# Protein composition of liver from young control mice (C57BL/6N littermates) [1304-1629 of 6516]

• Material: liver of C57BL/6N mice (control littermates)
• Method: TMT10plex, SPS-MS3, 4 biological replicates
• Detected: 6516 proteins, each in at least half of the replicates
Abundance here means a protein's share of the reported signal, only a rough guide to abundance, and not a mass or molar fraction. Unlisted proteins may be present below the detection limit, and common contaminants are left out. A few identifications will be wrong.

| Rank | Gene | Name | Abundance (ppm) |
| --- | --- | --- | --- |
| 1304 | Pin4 | Peptidyl-prolyl cis-trans isomerase NIMA-interacting 4 | 160 |
| 1305 | Rbp1 | Retinol-binding protein 1 | 160 |
| 1306 | Znf326 | DBIRD complex subunit ZNF326 | 160 |
| 1307 | Mrpl57 | Large ribosomal subunit protein mL63 | 160 |
| 1308 | Snrpd2 | Small nuclear ribonucleoprotein Sm D2 | 160 |
| 1309 | Nup153 | Nuclear pore complex protein Nup153 | 160 |
| 1310 | Psmd12 | 26S proteasome non-ATPase regulatory subunit 12 | 160 |
| 1311 | Washc2 | WASH complex subunit 2 | 160 |
| 1312 | Smap2 | Stromal membrane-associated protein 2 | 160 |
| 1313 | Sec14l4 | SEC14-like protein 4 | 160 |
| 1314 | Marcks | Myristoylated alanine-rich C-kinase substrate | 160 |
| 1315 | Rac1 | Ras-related C3 botulinum toxin substrate 1 | 160 |
| 1316 | Map2k3 | Dual specificity mitogen-activated protein kinase kinase 3 | 160 |
| 1317 | Hip1r | Huntingtin-interacting protein 1-related protein | 160 |
| 1318 | Blvra | Biliverdin reductase A | 160 |
| 1319 | Lsm6 | U6 snRNA-associated Sm-like protein LSm6 | 160 |
| 1320 | Srsf11 | Serine and arginine-rich splicing factor 11 | 160 |
| 1321 | Tial1 | Nucleolysin TIAR | 160 |
| 1322 | Mycbp | c-Myc-binding protein | 160 |
| 1323 | Napa | Alpha-soluble NSF attachment protein | 160 |
| 1324 | Uchl3/Uchl4 | Ubiquitin carboxyl-terminal hydrolase isozyme L3 | 160 |
| 1325 | Pmpca | Mitochondrial-processing peptidase subunit alpha | 160 |
| 1326 | Acaca | Acetyl-CoA carboxylase 1 | 160 |
| 1327 | Aadac | Arylacetamide deacetylase | 160 |
| 1328 | Lgals9 | Galectin-9 | 160 |
| 1329 | Cyp4f15 | Cytochrome P450 CYP4F15 | 160 |
| 1330 | Iars2 | Isoleucine--tRNA ligase, mitochondrial | 160 |
| 1331 | Rps15a | Small ribosomal subunit protein uS8 | 160 |
| 1332 | Bche | Cholinesterase | 160 |
| 1333 | Clpb | Mitochondrial disaggregase | 160 |
| 1334 | Znf706 | Zinc finger protein 706 | 160 |
| 1335 | Smc2 | Structural maintenance of chromosomes protein 2 | 160 |
| 1336 | 1600014C10Rik | Protein C19orf12 homolog | 160 |
| 1337 | Sec23a | Protein transport protein Sec23A | 160 |
| 1338 | Cops7a | COP9 signalosome complex subunit 7a | 160 |
| 1339 | Fkbp5 | Peptidyl-prolyl cis-trans isomerase FKBP5 | 160 |
| 1340 | Abcd3 | ATP-binding cassette sub-family D member 3 | 160 |
| 1341 | Fis1 | Mitochondrial fission 1 protein | 160 |
| 1342 | Phldb2 | Pleckstrin homology-like domain family B member 2 | 160 |
| 1343 | Jpt2 | Jupiter microtubule associated homolog 2 | 160 |
| 1344 | Anxa7 | Annexin A7 | 160 |
| 1345 | Pmpcb | Mitochondrial-processing peptidase subunit beta | 160 |
| 1346 | Myo1b | Unconventional myosin-Ib | 160 |
| 1347 | Dhodh | Dihydroorotate dehydrogenase (quinone), mitochondrial | 160 |
| 1348 | Ablim1 | Actin-binding LIM protein 1 | 150 |
| 1349 | Ahctf1 | Protein ELYS | 150 |
| 1350 | Ppp1r12a | Protein phosphatase 1 regulatory subunit 12A | 150 |
| 1351 | Prpf19 | Pre-mRNA-processing factor 19 | 150 |
| 1352 | Rpl29 | Large ribosomal subunit protein eL29 | 150 |
| 1353 | Slc25a15 | Mitochondrial ornithine transporter 1 | 150 |
| 1354 | Poldip3 | Polymerase delta-interacting protein 3 | 150 |
| 1355 | Pspc1 | Paraspeckle component 1 | 150 |
| 1356 | Crkl | Crk-like protein | 150 |
| 1357 | Gckr | Glucokinase regulatory protein | 150 |
| 1358 | Mocs1 | Molybdenum cofactor biosynthesis protein 1 | 150 |
| 1359 | Cdo1 | Cysteine dioxygenase type 1 | 150 |
| 1360 | Hspa4l | Heat shock 70 kDa protein 4L | 150 |
| 1361 | Rab11a/Rab11b | Ras-related protein Rab-11A | 150 |
| 1362 | H2ac6/H2ac11/Hist1h2af/… | Histone H2A type 1-C | 150 |
| 1363 | Jup | Junction plakoglobin | 150 |
| 1364 | Pex14 | Peroxisomal membrane protein PEX14 | 150 |
| 1365 | Nub1 | NEDD8 ultimate buster 1 | 150 |
| 1366 | Hsd17b13 | 17-beta-hydroxysteroid dehydrogenase 13 | 150 |
| 1367 | Cisd3 | CDGSH iron-sulfur domain-containing protein 3, mitochondrial | 150 |
| 1368 | Apoc1 | Apolipoprotein C-I | 150 |
| 1369 | Pdlim1 | PDZ and LIM domain protein 1 | 150 |
| 1370 | Snrpn/Snrpb | Small nuclear ribonucleoprotein-associated protein N | 150 |
| 1371 | Nans | N-acetylneuraminate-9-phosphate synthase | 150 |
| 1372 | Ybx1 | Y-box-binding protein 1 | 150 |
| 1373 | Tubb2a | Tubulin beta-2A chain | 150 |
| 1374 | Fam107b | Protein FAM107B | 150 |
| 1375 | Atp6v1h | V-type proton ATPase subunit H | 150 |
| 1376 | Cnot1 | CCR4-NOT transcription complex subunit 1 | 150 |
| 1377 | Plg | Plasminogen | 150 |
| 1378 | Plin2 | Perilipin-2 | 150 |
| 1379 | Zc3h15 | Zinc finger CCCH domain-containing protein 15 | 150 |
| 1380 | Vps36 | Vacuolar protein-sorting-associated protein 36 | 150 |
| 1381 | Larp4b | La-related protein 4B | 150 |
| 1382 | Csad | Cysteine sulfinic acid decarboxylase | 150 |
| 1383 | Stim1 | Stromal interaction molecule 1 | 150 |
| 1384 | Slc25a22 | Mitochondrial glutamate carrier 1 | 150 |
| 1385 | Mrps26 | Small ribosomal subunit protein mS26 | 150 |
| 1386 | Nemf | Ribosome quality control complex subunit NEMF | 150 |
| 1387 | Rangap1 | Ran GTPase-activating protein 1 | 150 |
| 1388 | Luzp1 | Leucine zipper protein 1 | 150 |
| 1389 | Hrg | Histidine-rich glycoprotein | 150 |
| 1390 | Rbm12 | RNA-binding protein 12 | 150 |
| 1391 | Iscu | Iron-sulfur cluster assembly enzyme ISCU | 150 |
| 1392 | Ank1 | Ankyrin-1 | 150 |
| 1393 | Pnn | Pinin | 150 |
| 1394 | Pgd | 6-phosphogluconate dehydrogenase, decarboxylating | 150 |
| 1395 | Sars1 | Serine--tRNA ligase, cytoplasmic | 150 |
| 1396 | Sf1 | Splicing factor 1 | 150 |
| 1397 | Tcea1 | Transcription elongation factor A protein 1 | 150 |
| 1398 | Eps8l2 | Epidermal growth factor receptor kinase substrate 8-like protein 2 | 150 |
| 1399 | Dhx15 | ATP-dependent RNA helicase DHX15 | 150 |
| 1400 | Itga5 | Integrin alpha-5 | 150 |
| 1401 | Ppl | Periplakin | 150 |
| 1402 | Ptges3 | Prostaglandin E synthase 3 | 150 |
| 1403 | Ces1e | Carboxylesterase 1E | 150 |
| 1404 | Mpst | 3-mercaptopyruvate sulfurtransferase | 150 |
| 1405 | Slc25a12 | Electrogenic aspartate/glutamate antiporter SLC25A12, mitochondrial | 150 |
| 1406 | Sdf4 | 45 kDa calcium-binding protein | 150 |
| 1407 | Ccdc25 | Coiled-coil domain-containing protein 25 | 150 |
| 1408 | Smc4 | Structural maintenance of chromosomes protein 4 | 150 |
| 1409 | Ube2d3 | Ubiquitin-conjugating enzyme E2 D3 | 150 |
| 1410 | Rbm26 | RNA-binding protein 26 | 150 |
| 1411 | Pacsin3 | Protein kinase C and casein kinase II substrate protein 3 | 150 |
| 1412 | Impa1 | Inositol monophosphatase 1 | 150 |
| 1413 | Mydgf | Myeloid-derived growth factor | 150 |
| 1414 | Abcf2 | ATP-binding cassette sub-family F member 2 | 150 |
| 1415 | Psmd6 | 26S proteasome non-ATPase regulatory subunit 6 | 150 |
| 1416 | Sec23ip | SEC23-interacting protein | 150 |
| 1417 | Naxe | NAD(P)H-hydrate epimerase | 150 |
| 1418 | Postn | Periostin | 140 |
| 1419 | Lrba | Lipopolysaccharide-responsive and beige-like anchor protein | 140 |
| 1420 | Mrps28 | Small ribosomal subunit protein bS1m | 140 |
| 1421 | Armc1 | Armadillo repeat-containing protein 1 | 140 |
| 1422 | Gstp3 | Glutathione S-transferase | 140 |
| 1423 | Paf1 | RNA polymerase II-associated factor 1 homolog | 140 |
| 1424 | Irf3 | Interferon regulatory factor 3 | 140 |
| 1425 | Ndufb4 | NADH dehydrogenase [ubiquinone] 1 beta subcomplex subunit 4 | 140 |
| 1426 | Habp4 | Intracellular hyaluronan-binding protein 4 | 140 |
| 1427 | Hdgfl2 | Hepatoma-derived growth factor-related protein 2 | 140 |
| 1428 | Sugt1 | Protein SGT1 homolog | 140 |
| 1429 | U2af2 | Splicing factor U2AF 65 kDa subunit | 140 |
| 1430 | Hax1 | HCLS1-associated protein X-1 | 140 |
| 1431 | Ist1 | IST1 homolog | 140 |
| 1432 | Ndufs4 | NADH dehydrogenase [ubiquinone] iron-sulfur protein 4, mitochondrial | 140 |
| 1433 | Cdkn2aip | CDKN2A-interacting protein | 140 |
| 1434 | Stam2 | Signal transducing adapter molecule 2 | 140 |
| 1435 | Xpnpep1 | Xaa-Pro aminopeptidase 1 | 140 |
| 1436 | Drg2 | Developmentally-regulated GTP-binding protein 2 | 140 |
| 1437 | Fmr1 | Fragile X messenger ribonucleoprotein 1 | 140 |
| 1438 | Akap12 | A-kinase anchor protein 12 | 140 |
| 1439 | Ptgr2 | Prostaglandin reductase 2 | 140 |
| 1440 | Otub1 | Ubiquitin thioesterase OTUB1 | 140 |
| 1441 | Ube2v2 | Ubiquitin-conjugating enzyme E2 variant 2 | 140 |
| 1442 | Fdps | Farnesyl pyrophosphate synthase | 140 |
| 1443 | Rad50 | DNA repair protein RAD50 | 140 |
| 1444 | Plekha7 | Pleckstrin homology domain-containing family A member 7 | 140 |
| 1445 | Ppp1r8 | Nuclear inhibitor of protein phosphatase 1 | 140 |
| 1446 | Rars1 | Arginine--tRNA ligase, cytoplasmic | 140 |
| 1447 | Coq3 | Ubiquinone biosynthesis O-methyltransferase, mitochondrial | 140 |
| 1448 | Dhdh | Trans-1,2-dihydrobenzene-1,2-diol dehydrogenase | 140 |
| 1449 | Nap1l1 | Nucleosome assembly protein 1-like 1 | 140 |
| 1450 | Alad | Delta-aminolevulinic acid dehydratase | 140 |
| 1451 | Optn | Optineurin | 140 |
| 1452 | Fech | Ferrochelatase, mitochondrial | 140 |
| 1453 | Pin1 | Peptidyl-prolyl cis-trans isomerase NIMA-interacting 1 | 140 |
| 1454 | Mrps5 | Small ribosomal subunit protein uS5m | 140 |
| 1455 | Itih1 | Inter-alpha-trypsin inhibitor heavy chain H1 | 140 |
| 1456 | Itpa | Inosine triphosphate pyrophosphatase | 140 |
| 1457 | Nup54 | Nuclear pore complex protein Nup54 | 140 |
| 1458 | Zc3h14 | Zinc finger CCCH domain-containing protein 14 | 140 |
| 1459 | Cotl1 | Coactosin-like protein | 140 |
| 1460 | Baz1b | Tyrosine-protein kinase BAZ1B | 140 |
| 1461 | Cul3 | Cullin-3 | 140 |
| 1462 | Npepl1 | Probable aminopeptidase NPEPL1 | 140 |
| 1463 | Hbs1l | HBS1-like protein | 140 |
| 1464 | Sfxn1 | Sideroflexin-1 | 140 |
| 1465 | Eif4h | Eukaryotic translation initiation factor 4H | 140 |
| 1466 | Snx6 | Sorting nexin-6 | 140 |
| 1467 | Serpina1b | Alpha-1-antitrypsin 1-2 | 140 |
| 1468 | Dnaja3 | DnaJ homolog subfamily A member 3, mitochondrial | 140 |
| 1469 | Set | Protein SET | 140 |
| 1470 | Asgr1 | Asialoglycoprotein receptor 1 | 140 |
| 1471 | Fau | Ubiquitin-like FUBI-ribosomal protein eS30 fusion protein | 140 |
| 1472 | Metap2 | Methionine aminopeptidase 2 | 140 |
| 1473 | H1-1 | Histone H1.1 | 140 |
| 1474 | Ppfia1 | Ppfia1 protein | 140 |
| 1475 | Mycbp2 | E3 ubiquitin-protein ligase MYCBP2 | 140 |
| 1476 | Farsa | Phenylalanine--tRNA ligase alpha subunit | 140 |
| 1477 | Fdx1 | Adrenodoxin, mitochondrial | 140 |
| 1478 | Acbd3 | Golgi resident protein GCP60 | 140 |
| 1479 | Rbm15 | RNA-binding protein 15 | 140 |
| 1480 | Chp1 | Calcineurin B homologous protein 1 | 140 |
| 1481 | Itga1 | Integrin alpha-1 | 140 |
| 1482 | Mrps33 | Small ribosomal subunit protein mS33 | 140 |
| 1483 | Cox16 | Cytochrome c oxidase assembly protein COX16 homolog, mitochondrial | 140 |
| 1484 | Rpl36a | Large ribosomal subunit protein eL42 | 140 |
| 1485 | Hmox1 | Heme oxygenase 1 | 140 |
| 1486 | Ppfibp2 | Liprin-beta-2 | 140 |
| 1487 | Exoc7 | Exocyst complex component 7 | 140 |
| 1488 | Abca6 | ATP-binding cassette sub-family A member 6 | 140 |
| 1489 | Mrpl49 | Large ribosomal subunit protein mL49 | 140 |
| 1490 | Akap13 | A-kinase anchor protein 13 | 140 |
| 1491 | Trip4 | Activating signal cointegrator 1 | 140 |
| 1492 | Arpc5l | Actin-related protein 2/3 complex subunit 5-like protein | 140 |
| 1493 | Hoga1 | 4-hydroxy-2-oxoglutarate aldolase, mitochondrial | 140 |
| 1494 | Mtarc2 | Mitochondrial amidoxime reducing component 2 | 140 |
| 1495 | Mrrf | Ribosome-recycling factor, mitochondrial | 140 |
| 1496 | Mfn1 | Mitofusin-1 | 140 |
| 1497 | Gphn | Gephyrin | 140 |
| 1498 | Arpc1b | Actin-related protein 2/3 complex subunit 1B | 140 |
| 1499 | Psmf1 | Proteasome inhibitor PI31 subunit | 130 |
| 1500 | Phyhd1 | Phytanoyl-CoA dioxygenase domain-containing protein 1 | 130 |
| 1501 | Prdx3 | Thioredoxin-dependent peroxide reductase, mitochondrial | 130 |
| 1502 | Mrtfb | Myocardin-related transcription factor B | 130 |
| 1503 | Rhoa | Transforming protein RhoA | 130 |
| 1504 | Nudt5 | ADP-sugar pyrophosphatase | 130 |
| 1505 | Ctsh | Pro-cathepsin H | 130 |
| 1506 | Eml4 | Echinoderm microtubule-associated protein-like 4 | 130 |
| 1507 | Dpp3 | Dipeptidyl peptidase 3 | 130 |
| 1508 | Pfas | Phosphoribosylformylglycinamidine synthase | 130 |
| 1509 | Exosc10 | Exosome complex component 10 | 130 |
| 1510 | Eif2s3x | Eukaryotic translation initiation factor 2 subunit 3, X-linked | 130 |
| 1511 | Grb2 | Growth factor receptor-bound protein 2 | 130 |
| 1512 | Ddb1 | DNA damage-binding protein 1 | 130 |
| 1513 | Gigyf2 | GRB10-interacting GYF protein 2 | 130 |
| 1514 | Hnrnpdl | Heterogeneous nuclear ribonucleoprotein D-like | 130 |
| 1515 | Nop16 | Nucleolar protein 16 | 130 |
| 1516 | Skt | Sickle tail protein | 130 |
| 1517 | Usp15 | Ubiquitin carboxyl-terminal hydrolase 15 | 130 |
| 1518 | Sub1 | Activated RNA polymerase II transcriptional coactivator p15 | 130 |
| 1519 | Capn2 | Calpain-2 catalytic subunit | 130 |
| 1520 | Pgm2 | Phosphopentomutase | 130 |
| 1521 | Ewsr1 | RNA-binding protein EWS | 130 |
| 1522 | Ubxn1 | UBX domain-containing protein 1 | 130 |
| 1523 | Glyr1 | Cytokine-like nuclear factor N-PAC | 130 |
| 1524 | Timm13 | Mitochondrial import inner membrane translocase subunit Tim13 | 130 |
| 1525 | Mtx1 | Metaxin-1 | 130 |
| 1526 | Ube2m | NEDD8-conjugating enzyme Ubc12 | 130 |
| 1527 | Mat2a | S-adenosylmethionine synthase isoform type-2 | 130 |
| 1528 | Scfd1 | Sec1 family domain-containing protein 1 | 130 |
| 1529 | Ptges2 | Prostaglandin E synthase 2 | 130 |
| 1530 | Timm9 | Mitochondrial import inner membrane translocase subunit Tim9 | 130 |
| 1531 | Dlat | Dihydrolipoyllysine-residue acetyltransferase component of pyruvate dehydrogenase complex, mitochondrial | 130 |
| 1532 | Mat2b | Methionine adenosyltransferase 2 subunit beta | 130 |
| 1533 | Pycr3 | Pyrroline-5-carboxylate reductase 3 | 130 |
| 1534 | Atg3 | Ubiquitin-like-conjugating enzyme ATG3 | 130 |
| 1535 | Ubr4 | E3 ubiquitin-protein ligase UBR4 | 130 |
| 1536 | Add3 | Gamma-adducin | 130 |
| 1537 | Acy1 | Aminoacylase-1 | 130 |
| 1538 | Fahd1 | Oxaloacetate tautomerase FAHD1, mitochondrial | 130 |
| 1539 | Ctnnb1 | Catenin beta-1 | 130 |
| 1540 | Ptms | Parathymosin | 130 |
| 1541 | Drg1 | Developmentally-regulated GTP-binding protein 1 | 130 |
| 1542 | Cyb5b | Cytochrome b5 type B | 130 |
| 1543 | Eif4g3 | Eukaryotic translation initiation factor 4 gamma 3 | 130 |
| 1544 | Rbm22 | Pre-mRNA-splicing factor RBM22 | 130 |
| 1545 | Ndufs3 | NADH dehydrogenase [ubiquinone] iron-sulfur protein 3, mitochondrial | 130 |
| 1546 | Dnajc11 | DnaJ homolog subfamily C member 11 | 130 |
| 1547 | Eloa | Elongin-A | 130 |
| 1548 | Arhgap35 | Rho GTPase-activating protein 35 | 130 |
| 1549 | Mtrex | Exosome RNA helicase MTR4 | 130 |
| 1550 | Ifi47 | GTP-binding protein | 130 |
| 1551 | Sorbs3 | Vinexin | 130 |
| 1552 | Ssrp1 | FACT complex subunit SSRP1 | 130 |
| 1553 | Cdk11b | Cyclin-dependent kinase 11B | 130 |
| 1554 | Gimap4 | GTPase IMAP family member 4 | 130 |
| 1555 | Washc1 | WASH complex subunit 1 | 130 |
| 1556 | Ndufa13 | NADH dehydrogenase [ubiquinone] 1 alpha subcomplex subunit 13 | 130 |
| 1557 | Rab1a | Ras-related protein Rab-1A | 130 |
| 1558 | Shroom2 | Protein Shroom2 | 130 |
| 1559 | Lamb2 | Laminin subunit beta-2 | 130 |
| 1560 | Bpgm | Bisphosphoglycerate mutase | 130 |
| 1561 | Ddx3y | ATP-dependent RNA helicase DDX3Y | 130 |
| 1562 | Ppip5k2 | Inositol hexakisphosphate and diphosphoinositol-pentakisphosphate kinase | 130 |
| 1563 | Snrpa | U1 small nuclear ribonucleoprotein A | 130 |
| 1564 | Lgals1 | Galectin-1 | 130 |
| 1565 | Dnajb1 | DnaJ homolog subfamily B member 1 | 130 |
| 1566 | Deptor | DEP domain-containing mTOR-interacting protein | 130 |
| 1567 | Dtymk | Thymidylate kinase | 130 |
| 1568 | Dnajb4 | DnaJ homolog subfamily B member 4 | 130 |
| 1569 | Hnrnpll | Heterogeneous nuclear ribonucleoprotein L-like | 130 |
| 1570 | Golga5 | Golgin subfamily A member 5 | 130 |
| 1571 | U2surp | U2 snRNP-associated SURP motif-containing protein | 130 |
| 1572 | Col18a1 | Collagen alpha-1(XVIII) chain | 130 |
| 1573 | Atp5mg | ATP synthase F(0) complex subunit g, mitochondrial | 130 |
| 1574 | Ttpa | Alpha-tocopherol transfer protein | 120 |
| 1575 | Nup93 | Nuclear pore complex protein Nup93 | 120 |
| 1576 | Pak2 | Serine/threonine-protein kinase PAK 2 | 120 |
| 1577 | Pfdn1 | Prefoldin subunit 1 | 120 |
| 1578 | Flii | Protein flightless-1 homolog | 120 |
| 1579 | Bcas2 | Pre-mRNA-splicing factor SPF27 | 120 |
| 1580 | Add1 | Alpha-adducin | 120 |
| 1581 | Ap2a1 | AP-2 complex subunit alpha-1 | 120 |
| 1582 | Bbox1 | Gamma-butyrobetaine dioxygenase | 120 |
| 1583 | Ppp1r12c | Protein phosphatase 1 regulatory subunit 12C | 120 |
| 1584 | Nolc1 | Nucleolar and coiled-body phosphoprotein 1 | 120 |
| 1585 | Nucks1 | Nuclear ubiquitous casein and cyclin-dependent kinase substrate 1 | 120 |
| 1586 | Sco1 | Protein SCO1 homolog, mitochondrial | 120 |
| 1587 | Lyrm4 | LYR motif-containing protein 4 | 120 |
| 1588 | Plekha6 | Pleckstrin homology domain-containing family A member 6 | 120 |
| 1589 | Rigi | Antiviral innate immune response receptor RIG-I | 120 |
| 1590 | Casp8 | Caspase-8 | 120 |
| 1591 | Hectd1 | E3 ubiquitin-protein ligase HECTD1 | 120 |
| 1592 | Lum | Lumican | 120 |
| 1593 | Ptbp3 | Polypyrimidine tract-binding protein 3 | 120 |
| 1594 | Celf1 | CUGBP Elav-like family member 1 | 120 |
| 1595 | Zc3h11a | Zinc finger CCCH domain-containing protein 11A | 120 |
| 1596 | Dync1i2 | Cytoplasmic dynein 1 intermediate chain 2 | 120 |
| 1597 | Ndufs7 | NADH dehydrogenase [ubiquinone] iron-sulfur protein 7, mitochondrial | 120 |
| 1598 | Mbl1 | Mannose-binding protein A | 120 |
| 1599 | Akr1b1 | Aldo-keto reductase family 1 member B1 | 120 |
| 1600 | Kank1 | KN motif and ankyrin repeat domains 1 | 120 |
| 1601 | Fam98b | Protein FAM98B | 120 |
| 1602 | Fam83h | Protein FAM83H | 120 |
| 1603 | Egfr | Epidermal growth factor receptor | 120 |
| 1604 | Snx9 | Sorting nexin-9 | 120 |
| 1605 | Rtf1 | RNA polymerase-associated protein RTF1 homolog | 120 |
| 1606 | Apmap | Adipocyte plasma membrane-associated protein | 120 |
| 1607 | Hars2 | Histidine--tRNA ligase, mitochondrial | 120 |
| 1608 | Cpsf6 | Cleavage and polyadenylation specificity factor subunit 6 | 120 |
| 1609 | Rnf2 | E3 ubiquitin-protein ligase RING2 | 120 |
| 1610 | Ilk | Scaffold protein ILK | 120 |
| 1611 | As3mt | Arsenite methyltransferase | 120 |
| 1612 | Plin3 | Perilipin-3 | 120 |
| 1613 | Ctnnbl1 | Beta-catenin-like protein 1 | 120 |
| 1614 | Wnk1 | Serine/threonine-protein kinase WNK1 | 120 |
| 1615 | Cbx5 | Chromobox protein homolog 5 | 120 |
| 1616 | Phactr4 | Phosphatase and actin regulator 4 | 120 |
| 1617 | Necap1 | Adaptin ear-binding coat-associated protein 1 | 120 |
| 1618 | Ncor1 | Nuclear receptor corepressor 1 | 120 |
| 1619 | Prep | Prolyl endopeptidase | 120 |
| 1620 | Srsf4 | Serine/arginine-rich splicing factor 4 | 120 |
| 1621 | Tsc22d1 | TSC22 domain family protein 1 | 120 |
| 1622 | Pdcd6 | Programmed cell death protein 6 | 120 |
| 1623 | Prodh | Proline dehydrogenase 1, mitochondrial | 120 |
| 1624 | Endog | Endonuclease G, mitochondrial | 120 |
| 1625 | Nudcd2 | NudC domain-containing protein 2 | 120 |
| 1626 | Rcc1 | Regulator of chromosome condensation | 120 |
| 1627 | Aldh16a1 | Aldehyde dehydrogenase family 16 member A1 | 120 |
| 1628 | Psma5 | Proteasome subunit alpha type-5 | 120 |
| 1629 | Hpcal1 | Hippocalcin-like protein 1 | 120 |